## Neurospora crassa tca-3, Aconitate hydratase, mitochondrial [Q7S4W0]

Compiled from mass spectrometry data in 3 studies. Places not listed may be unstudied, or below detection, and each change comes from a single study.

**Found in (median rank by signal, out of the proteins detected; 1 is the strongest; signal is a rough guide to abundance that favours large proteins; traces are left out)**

• conidia — rank 19 of 3600 (1 study)
• cultured cells — rank 58 of 3200 (2 studies, 52 to 63)
• mycelium — rank 61 of 3600 (1 study)